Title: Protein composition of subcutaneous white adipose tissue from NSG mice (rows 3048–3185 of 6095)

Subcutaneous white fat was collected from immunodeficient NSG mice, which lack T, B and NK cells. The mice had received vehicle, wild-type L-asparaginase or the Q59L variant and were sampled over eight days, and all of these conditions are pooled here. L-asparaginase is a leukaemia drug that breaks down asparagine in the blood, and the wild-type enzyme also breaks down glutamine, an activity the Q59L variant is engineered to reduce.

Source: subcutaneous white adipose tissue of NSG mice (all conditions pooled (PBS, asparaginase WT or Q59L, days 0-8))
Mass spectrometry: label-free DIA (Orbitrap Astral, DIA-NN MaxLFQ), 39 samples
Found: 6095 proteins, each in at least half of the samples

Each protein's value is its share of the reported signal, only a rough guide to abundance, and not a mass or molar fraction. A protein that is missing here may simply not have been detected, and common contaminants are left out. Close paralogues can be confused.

{"Rank": 3048, "Gene": "Vasp", "Protein id": "P70460", "Protein": "Vasodilator-stimulated phosphoprotein", "Abundance (ppm)": 31}
{"Rank": 3049, "Gene": "Mrpl38", "Protein id": "Q8K2M0", "Protein": "Large ribosomal subunit protein mL38", "Abundance (ppm)": 31}
{"Rank": 3050, "Gene": "Fahd1", "Protein id": "Q8R0F8", "Protein": "Oxaloacetate tautomerase FAHD1, mitochondrial", "Abundance (ppm)": 31}
{"Rank": 3051, "Gene": "Tchh", "Protein id": "A0A0B4J1F9", "Protein": "Trichohyalin", "Abundance (ppm)": 31}
{"Rank": 3052, "Gene": "Podxl", "Protein id": "Q9R0M4", "Protein": "Podocalyxin", "Abundance (ppm)": 31}
{"Rank": 3053, "Gene": "Clasp2", "Protein id": "Q8BRT1", "Protein": "CLIP-associating protein 2", "Abundance (ppm)": 31}
{"Rank": 3054, "Gene": "Usp47", "Protein id": "Q8BY87", "Protein": "Ubiquitin carboxyl-terminal hydrolase 47", "Abundance (ppm)": 31}
{"Rank": 3055, "Gene": "Ktn1", "Protein id": "Q61595", "Protein": "Kinectin", "Abundance (ppm)": 31}
{"Rank": 3056, "Gene": "Paip1", "Protein id": "Q8VE62", "Protein": "Polyadenylate-binding protein-interacting protein 1", "Abundance (ppm)": 31}
{"Rank": 3057, "Gene": "Yme1l1", "Protein id": "O88967", "Protein": "ATP-dependent zinc metalloprotease YME1L1", "Abundance (ppm)": 31}
{"Rank": 3058, "Gene": "Uros", "Protein id": "P51163", "Protein": "Uroporphyrinogen-III synthase", "Abundance (ppm)": 31}
{"Rank": 3059, "Gene": "Stau1", "Protein id": "Q9Z108", "Protein": "Double-stranded RNA-binding protein Staufen homolog 1", "Abundance (ppm)": 31}
{"Rank": 3060, "Gene": "Fmo5", "Protein id": "P97872", "Protein": "Flavin-containing monooxygenase 5", "Abundance (ppm)": 31}
{"Rank": 3061, "Gene": "Nadk2", "Protein id": "Q8C5H8", "Protein": "NAD kinase 2, mitochondrial", "Abundance (ppm)": 31}
{"Rank": 3062, "Gene": "Rtn4ip1", "Protein id": "Q924D0", "Protein": "NAD(P)H oxidoreductase RTN4IP1, mitochondrial", "Abundance (ppm)": 31}
{"Rank": 3063, "Gene": "Fbxo22", "Protein id": "Q78JE5", "Protein": "F-box only protein 22", "Abundance (ppm)": 31}
{"Rank": 3064, "Gene": "Usp8", "Protein id": "Q80U87", "Protein": "Ubiquitin carboxyl-terminal hydrolase 8", "Abundance (ppm)": 31}
{"Rank": 3065, "Gene": "Pyroxd2", "Protein id": "Q3U4I7", "Protein": "Pyridine nucleotide-disulfide oxidoreductase domain-containing protein 2", "Abundance (ppm)": 31}
{"Rank": 3066, "Gene": "Psme3", "Protein id": "P61290", "Protein": "Proteasome activator complex subunit 3", "Abundance (ppm)": 31}
{"Rank": 3067, "Gene": "Cidec", "Protein id": "P56198", "Protein": "Lipid transferase CIDEC", "Abundance (ppm)": 31}
{"Rank": 3068, "Gene": "Usp4", "Protein id": "P35123", "Protein": "Ubiquitin carboxyl-terminal hydrolase 4", "Abundance (ppm)": 31}
{"Rank": 3069, "Gene": "Tpsb2", "Protein id": "P21845", "Protein": "Tryptase beta-2", "Abundance (ppm)": 31}
{"Rank": 3070, "Gene": "Add2", "Protein id": "Q9QYB8", "Protein": "Beta-adducin", "Abundance (ppm)": 31}
{"Rank": 3071, "Gene": "Cd209b", "Protein id": "Q8CJ91", "Protein": "CD209 antigen-like protein B", "Abundance (ppm)": 31}
{"Rank": 3072, "Gene": "Afg2b", "Protein id": "A0A7N9VSG0", "Protein": "ATPase family gene 2 protein homolog B", "Abundance (ppm)": 31}
{"Rank": 3073, "Gene": "Mrpl58", "Protein id": "Q8R035", "Protein": "Large ribosomal subunit protein mL62", "Abundance (ppm)": 31}
{"Rank": 3074, "Gene": "Mfn2", "Protein id": "Q80U63", "Protein": "Mitofusin-2", "Abundance (ppm)": 31}
{"Rank": 3075, "Gene": "Pdzd2", "Protein id": "E9Q1M1", "Protein": "PDZ domain-containing protein 2", "Abundance (ppm)": 31}
{"Rank": 3076, "Gene": "Plcb4", "Protein id": "Q91UZ1", "Protein": "1-phosphatidylinositol 4,5-bisphosphate phosphodiesterase", "Abundance (ppm)": 31}
{"Rank": 3077, "Gene": "Arhgef12", "Protein id": "Q8R4H2", "Protein": "Rho guanine nucleotide exchange factor 12", "Abundance (ppm)": 31}
{"Rank": 3078, "Gene": "Polr2h", "Protein id": "Q923G2", "Protein": "DNA-directed RNA polymerases I, II, and III subunit RPABC3", "Abundance (ppm)": 31}
{"Rank": 3079, "Gene": "Mien1", "Protein id": "Q9CQ86", "Protein": "Migration and invasion enhancer 1", "Abundance (ppm)": 31}
{"Rank": 3080, "Gene": "Lsp1", "Protein id": "P19973", "Protein": "Lymphocyte-specific protein 1", "Abundance (ppm)": 31}
{"Rank": 3081, "Gene": "Vps35l", "Protein id": "Q8BWQ6", "Protein": "VPS35 endosomal protein-sorting factor-like", "Abundance (ppm)": 31}
{"Rank": 3082, "Gene": "Lnpk", "Protein id": "Q7TQ95", "Protein": "Endoplasmic reticulum junction formation protein lunapark", "Abundance (ppm)": 31}
{"Rank": 3083, "Gene": "Immp2l", "Protein id": "Q8BPT6", "Protein": "Mitochondrial inner membrane protease subunit 2", "Abundance (ppm)": 31}
{"Rank": 3084, "Gene": "Inpp5d", "Protein id": "Q9ES52", "Protein": "Phosphatidylinositol 3,4,5-trisphosphate 5-phosphatase 1", "Abundance (ppm)": 31}
{"Rank": 3085, "Gene": "Hspa14", "Protein id": "Q99M31", "Protein": "Heat shock 70 kDa protein 14", "Abundance (ppm)": 31}
{"Rank": 3086, "Gene": "Eepd1", "Protein id": "Q3TGW2", "Protein": "Endonuclease/exonuclease/phosphatase family domain-containing protein 1", "Abundance (ppm)": 30}
{"Rank": 3087, "Gene": "Edc4", "Protein id": "Q3UJB9", "Protein": "Enhancer of mRNA-decapping protein 4", "Abundance (ppm)": 30}
{"Rank": 3088, "Gene": "Ralb", "Protein id": "Q9JIW9", "Protein": "Ras-related protein Ral-B", "Abundance (ppm)": 30}
{"Rank": 3089, "Gene": "Pde6d", "Protein id": "O55057", "Protein": "Retinal rod rhodopsin-sensitive cGMP 3',5'-cyclic phosphodiesterase subunit delta", "Abundance (ppm)": 30}
{"Rank": 3090, "Gene": "Pgghg", "Protein id": "Q8BP56", "Protein": "Protein-glucosylgalactosylhydroxylysine glucosidase", "Abundance (ppm)": 30}
{"Rank": 3091, "Gene": "Myh14", "Protein id": "Q6URW6", "Protein": "Myosin-14", "Abundance (ppm)": 30}
{"Rank": 3092, "Gene": "Mrps31", "Protein id": "Q61733", "Protein": "Small ribosomal subunit protein mS31", "Abundance (ppm)": 30}
{"Rank": 3093, "Gene": "Fyb1", "Protein id": "O35601", "Protein": "FYN-binding protein 1", "Abundance (ppm)": 30}
{"Rank": 3094, "Gene": "Cep170", "Protein id": "Q6A065", "Protein": "Centrosomal protein of 170 kDa", "Abundance (ppm)": 30}
{"Rank": 3095, "Gene": "Thumpd1", "Protein id": "Q99J36", "Protein": "THUMP domain-containing protein 1", "Abundance (ppm)": 30}
{"Rank": 3096, "Gene": "Mtr", "Protein id": "A6H5Y3", "Protein": "Methionine synthase", "Abundance (ppm)": 30}
{"Rank": 3097, "Gene": "Cpped1", "Protein id": "Q8BFS6", "Protein": "Serine/threonine-protein phosphatase CPPED1", "Abundance (ppm)": 30}
{"Rank": 3098, "Gene": "Prrc2c", "Protein id": "Q3TLH4", "Protein": "Protein PRRC2C", "Abundance (ppm)": 30}
{"Rank": 3099, "Gene": "Pigk", "Protein id": "Q9CXY9", "Protein": "GPI-anchor transamidase", "Abundance (ppm)": 30}
{"Rank": 3100, "Gene": "Ubl3", "Protein id": "Q9Z2M6", "Protein": "Ubiquitin-like protein 3", "Abundance (ppm)": 30}
{"Rank": 3101, "Gene": "Msi2", "Protein id": "Q920Q6", "Protein": "RNA-binding protein Musashi homolog 2", "Abundance (ppm)": 30}
{"Rank": 3102, "Gene": "Gmpr", "Protein id": "Q9DCZ1", "Protein": "GMP reductase 1", "Abundance (ppm)": 30}
{"Rank": 3103, "Gene": "Pdpr", "Protein id": "Q7TSQ8", "Protein": "Pyruvate dehydrogenase phosphatase regulatory subunit, mitochondrial", "Abundance (ppm)": 30}
{"Rank": 3104, "Gene": "Myef2", "Protein id": "Q8C854", "Protein": "Myelin expression factor 2", "Abundance (ppm)": 30}
{"Rank": 3105, "Gene": "Pds5b", "Protein id": "Q4VA53", "Protein": "Sister chromatid cohesion protein PDS5 homolog B", "Abundance (ppm)": 30}
{"Rank": 3106, "Gene": "Alg2", "Protein id": "Q9DBE8", "Protein": "Alpha-1,3/1,6-mannosyltransferase ALG2", "Abundance (ppm)": 30}
{"Rank": 3107, "Gene": "Dnajc1", "Protein id": "Q61712", "Protein": "DnaJ homolog subfamily C member 1", "Abundance (ppm)": 30}
{"Rank": 3108, "Gene": "Prpf6", "Protein id": "Q91YR7", "Protein": "Pre-mRNA-processing factor 6", "Abundance (ppm)": 30}
{"Rank": 3109, "Gene": "Irgq", "Protein id": "Q8VIM9", "Protein": "Immunity-related GTPase family Q protein", "Abundance (ppm)": 30}
{"Rank": 3110, "Gene": "Hsdl1", "Protein id": "Q8BTX9", "Protein": "Inactive hydroxysteroid dehydrogenase-like protein 1", "Abundance (ppm)": 30}
{"Rank": 3111, "Gene": "Cryab", "Protein id": "P23927", "Protein": "Alpha-crystallin B chain", "Abundance (ppm)": 30}
{"Rank": 3112, "Gene": "Nelfcd", "Protein id": "Q922L6", "Protein": "Negative elongation factor D", "Abundance (ppm)": 30}
{"Rank": 3113, "Gene": "Baz1b", "Protein id": "Q9Z277", "Protein": "Tyrosine-protein kinase BAZ1B", "Abundance (ppm)": 30}
{"Rank": 3114, "Gene": "Cct6b", "Protein id": "Q61390", "Protein": "T-complex protein 1 subunit zeta-2", "Abundance (ppm)": 30}
{"Rank": 3115, "Gene": "Stk38", "Protein id": "Q91VJ4", "Protein": "Serine/threonine-protein kinase 38", "Abundance (ppm)": 30}
{"Rank": 3116, "Gene": "Syp", "Protein id": "Q62277", "Protein": "Synaptophysin", "Abundance (ppm)": 30}
{"Rank": 3117, "Gene": "Otud6b", "Protein id": "Q8K2H2", "Protein": "Deubiquitinase OTUD6B", "Abundance (ppm)": 30}
{"Rank": 3118, "Gene": "Bcl7c", "Protein id": "O08664", "Protein": "B-cell CLL/lymphoma 7 protein family member C", "Abundance (ppm)": 30}
{"Rank": 3119, "Gene": "Ddx23", "Protein id": "D3Z0M9", "Protein": "Probable ATP-dependent RNA helicase DDX23", "Abundance (ppm)": 30}
{"Rank": 3120, "Gene": "Lsm2", "Protein id": "O35900", "Protein": "U6 snRNA-associated Sm-like protein LSm2", "Abundance (ppm)": 30}
{"Rank": 3121, "Gene": "Mthfsl", "Protein id": "L7N466", "Protein": "5-formyltetrahydrofolate cyclo-ligase", "Abundance (ppm)": 30}
{"Rank": 3122, "Gene": "Armc6", "Protein id": "Q8BNU0", "Protein": "Armadillo repeat-containing protein 6", "Abundance (ppm)": 30}
{"Rank": 3123, "Gene": "Zbp1", "Protein id": "Q9QY24", "Protein": "Z-DNA-binding protein 1", "Abundance (ppm)": 30}
{"Rank": 3124, "Gene": "Mboat7", "Protein id": "Q8CHK3", "Protein": "Membrane-bound acylglycerophosphatidylinositol O-acyltransferase MBOAT7", "Abundance (ppm)": 30}
{"Rank": 3125, "Gene": "Cybb", "Protein id": "Q61093", "Protein": "NADPH oxidase 2", "Abundance (ppm)": 30}
{"Rank": 3126, "Gene": "Cul1", "Protein id": "Q9WTX6", "Protein": "Cullin-1", "Abundance (ppm)": 30}
{"Rank": 3127, "Gene": "Acsl5", "Protein id": "Q8JZR0", "Protein": "Long-chain-fatty-acid--CoA ligase 5", "Abundance (ppm)": 30}
{"Rank": 3128, "Gene": "Svil", "Protein id": "Q8K4L3", "Protein": "Supervillin", "Abundance (ppm)": 30}
{"Rank": 3129, "Gene": "Get4", "Protein id": "Q9D1H7", "Protein": "Golgi to ER traffic protein 4 homolog", "Abundance (ppm)": 30}
{"Rank": 3130, "Gene": "Tpk1", "Protein id": "Q9R0M5", "Protein": "Thiamine pyrophosphokinase 1", "Abundance (ppm)": 30}
{"Rank": 3131, "Gene": "Scrn2", "Protein id": "Q8VCA8", "Protein": "Secernin-2", "Abundance (ppm)": 30}
{"Rank": 3132, "Gene": "Ngp", "Protein id": "O08692", "Protein": "Neutrophilic granule protein", "Abundance (ppm)": 30}
{"Rank": 3133, "Gene": "Ppp5c", "Protein id": "Q60676", "Protein": "Serine/threonine-protein phosphatase 5", "Abundance (ppm)": 30}
{"Rank": 3134, "Gene": "Nup214", "Protein id": "Q80U93", "Protein": "Nuclear pore complex protein Nup214", "Abundance (ppm)": 30}
{"Rank": 3135, "Gene": "Atpaf2", "Protein id": "Q91YY4", "Protein": "ATP synthase mitochondrial F1 complex assembly factor 2", "Abundance (ppm)": 30}
{"Rank": 3136, "Gene": "Scrib", "Protein id": "Q80U72", "Protein": "Protein scribble homolog", "Abundance (ppm)": 30}
{"Rank": 3137, "Gene": "Cd2bp2", "Protein id": "Q9CWK3", "Protein": "CD2 antigen cytoplasmic tail-binding protein 2", "Abundance (ppm)": 30}
{"Rank": 3138, "Gene": "Sun2", "Protein id": "Q8BJS4", "Protein": "SUN domain-containing protein 2", "Abundance (ppm)": 30}
{"Rank": 3139, "Gene": "Lactb", "Protein id": "Q9EP89", "Protein": "Serine beta-lactamase-like protein LACTB, mitochondrial", "Abundance (ppm)": 30}
{"Rank": 3140, "Gene": "Rnf14", "Protein id": "Q9JI90", "Protein": "E3 ubiquitin-protein ligase RNF14", "Abundance (ppm)": 30}
{"Rank": 3141, "Gene": "Mrpl49", "Protein id": "Q9CQ40", "Protein": "Large ribosomal subunit protein mL49", "Abundance (ppm)": 30}
{"Rank": 3142, "Gene": "Ccdc127", "Protein id": "Q3TC33", "Protein": "Coiled-coil domain-containing protein 127", "Abundance (ppm)": 30}
{"Rank": 3143, "Gene": "Cdc42bpb", "Protein id": "Q7TT50", "Protein": "Serine/threonine-protein kinase MRCK beta", "Abundance (ppm)": 30}
{"Rank": 3144, "Gene": "Wdr26", "Protein id": "Q8C6G8", "Protein": "WD repeat-containing protein 26", "Abundance (ppm)": 30}
{"Rank": 3145, "Gene": "Eml4", "Protein id": "Q3UMY5", "Protein": "Echinoderm microtubule-associated protein-like 4", "Abundance (ppm)": 30}
{"Rank": 3146, "Gene": "Hacd3", "Protein id": "Q8K2C9", "Protein": "Very-long-chain (3R)-3-hydroxyacyl-CoA dehydratase 3", "Abundance (ppm)": 30}
{"Rank": 3147, "Gene": "Dock1", "Protein id": "Q8BUR4", "Protein": "Dedicator of cytokinesis protein 1", "Abundance (ppm)": 30}
{"Rank": 3148, "Gene": "Limd1", "Protein id": "Q9QXD8", "Protein": "LIM domain-containing protein 1", "Abundance (ppm)": 30}
{"Rank": 3149, "Gene": "Inpp5k", "Protein id": "Q8C5L6", "Protein": "Inositol polyphosphate 5-phosphatase K", "Abundance (ppm)": 30}
{"Rank": 3150, "Gene": "Adpgk", "Protein id": "Q8VDL4", "Protein": "ADP-dependent glucokinase", "Abundance (ppm)": 30}
{"Rank": 3151, "Gene": "Skic2", "Protein id": "Q6NZR5", "Protein": "Superkiller complex protein 2", "Abundance (ppm)": 30}
{"Rank": 3152, "Gene": "Dhodh", "Protein id": "O35435", "Protein": "Dihydroorotate dehydrogenase (quinone), mitochondrial", "Abundance (ppm)": 30}
{"Rank": 3153, "Gene": "Galt", "Protein id": "Q03249", "Protein": "Galactose-1-phosphate uridylyltransferase", "Abundance (ppm)": 30}
{"Rank": 3154, "Gene": "Casp7", "Protein id": "P97864", "Protein": "Caspase-7", "Abundance (ppm)": 30}
{"Rank": 3155, "Gene": "Irf3", "Protein id": "P70671", "Protein": "Interferon regulatory factor 3", "Abundance (ppm)": 30}
{"Rank": 3156, "Gene": "Ckap5", "Protein id": "A2AGT5", "Protein": "Cytoskeleton-associated protein 5", "Abundance (ppm)": 29}
{"Rank": 3157, "Gene": "Coro2b", "Protein id": "Q8BH44", "Protein": "Coronin-2B", "Abundance (ppm)": 29}
{"Rank": 3158, "Gene": "Commd4", "Protein id": "Q9CQ02", "Protein": "COMM domain-containing protein 4", "Abundance (ppm)": 29}
{"Rank": 3159, "Gene": "Cyb5r1", "Protein id": "Q9DB73", "Protein": "NADH-cytochrome b5 reductase 1", "Abundance (ppm)": 29}
{"Rank": 3160, "Gene": "Tor1aip2", "Protein id": "Q8BYU6", "Protein": "Torsin-1A-interacting protein 2", "Abundance (ppm)": 29}
{"Rank": 3161, "Gene": "Gucy1b1", "Protein id": "O54865", "Protein": "Guanylate cyclase soluble subunit beta-1", "Abundance (ppm)": 29}
{"Rank": 3162, "Gene": "Cdk5", "Protein id": "P49615", "Protein": "Cyclin-dependent kinase 5", "Abundance (ppm)": 29}
{"Rank": 3163, "Gene": "Sfxn5", "Protein id": "Q925N0", "Protein": "Sideroflexin-5", "Abundance (ppm)": 29}
{"Rank": 3164, "Gene": "Tgfbr3", "Protein id": "O88393", "Protein": "Transforming growth factor beta receptor type 3", "Abundance (ppm)": 29}
{"Rank": 3165, "Gene": "Ppox", "Protein id": "P51175", "Protein": "Protoporphyrinogen oxidase", "Abundance (ppm)": 29}
{"Rank": 3166, "Gene": "Ciao1", "Protein id": "Q99KN2", "Protein": "Probable cytosolic iron-sulfur protein assembly protein CIAO1", "Abundance (ppm)": 29}
{"Rank": 3167, "Gene": "Mrpl28", "Protein id": "Q9D1B9", "Protein": "Large ribosomal subunit protein bL28m", "Abundance (ppm)": 29}
{"Rank": 3168, "Gene": "Ifit3", "Protein id": "Q64345", "Protein": "Interferon-induced protein with tetratricopeptide repeats 3", "Abundance (ppm)": 29}
{"Rank": 3169, "Gene": "Noc4l", "Protein id": "Q8BHY2", "Protein": "Nucleolar complex protein 4 homolog", "Abundance (ppm)": 29}
{"Rank": 3170, "Gene": "Prkaa1", "Protein id": "Q5EG47", "Protein": "5'-AMP-activated protein kinase catalytic subunit alpha-1", "Abundance (ppm)": 29}
{"Rank": 3171, "Gene": "Ctbp2", "Protein id": "P56546", "Protein": "C-terminal-binding protein 2", "Abundance (ppm)": 29}
{"Rank": 3172, "Gene": "Cuta", "Protein id": "Q9CQ89", "Protein": "Protein CutA", "Abundance (ppm)": 29}
{"Rank": 3173, "Gene": "Pam16", "Protein id": "Q9CQV1", "Protein": "Mitochondrial import inner membrane translocase subunit TIM16", "Abundance (ppm)": 29}
{"Rank": 3174, "Gene": "Nbas", "Protein id": "E9Q411", "Protein": "Neuroblastoma amplified sequence", "Abundance (ppm)": 29}
{"Rank": 3175, "Gene": "Gls", "Protein id": "D3Z7P3", "Protein": "Glutaminase kidney isoform, mitochondrial", "Abundance (ppm)": 29}
{"Rank": 3176, "Gene": "Syne1", "Protein id": "Q6ZWR6", "Protein": "Nesprin-1", "Abundance (ppm)": 29}
{"Rank": 3177, "Gene": "Herc4", "Protein id": "Q6PAV2", "Protein": "Probable E3 ubiquitin-protein ligase HERC4", "Abundance (ppm)": 29}
{"Rank": 3178, "Gene": "Nubpl", "Protein id": "Q9CWD8", "Protein": "Iron-sulfur cluster transfer protein NUBPL", "Abundance (ppm)": 29}
{"Rank": 3179, "Gene": "Ecpas", "Protein id": "Q6PDI5", "Protein": "Proteasome adapter and scaffold protein ECM29", "Abundance (ppm)": 29}
{"Rank": 3180, "Gene": "Rabl6", "Protein id": "Q5U3K5", "Protein": "Rab-like protein 6", "Abundance (ppm)": 29}
{"Rank": 3181, "Gene": "Tsr2", "Protein id": "Q8C8T8", "Protein": "Pre-rRNA-processing protein TSR2 homolog", "Abundance (ppm)": 29}
{"Rank": 3182, "Gene": "Uqcc3", "Protein id": "Q8K2T4", "Protein": "Ubiquinol-cytochrome-c reductase complex assembly factor 3", "Abundance (ppm)": 29}
{"Rank": 3183, "Gene": "Tbc1d10b", "Protein id": "Q8BHL3", "Protein": "TBC1 domain family member 10B", "Abundance (ppm)": 29}
{"Rank": 3184, "Gene": "Mrpl18", "Protein id": "Q9CQL5", "Protein": "Large ribosomal subunit protein uL18m", "Abundance (ppm)": 29}
{"Rank": 3185, "Gene": "Ccar1", "Protein id": "Q8CH18", "Protein": "Cell division cycle and apoptosis regulator protein 1", "Abundance (ppm)": 29}